== Chlamydomonas reinhardtii Coiled-Coil Flagellar Associated Protein 138 aka Cre14.g632350_4532.1 (FAP138) ==

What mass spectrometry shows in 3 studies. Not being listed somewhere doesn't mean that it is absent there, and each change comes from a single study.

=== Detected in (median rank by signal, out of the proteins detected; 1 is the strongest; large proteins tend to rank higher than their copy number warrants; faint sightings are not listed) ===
cultured cells | #2300 of 3500 (1 study)

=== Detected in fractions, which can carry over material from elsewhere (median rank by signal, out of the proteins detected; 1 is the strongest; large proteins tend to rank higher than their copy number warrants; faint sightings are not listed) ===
flagella, membrane and matrix | #130 of 560 (1 study)
cilia | #230 of 940 (1 study)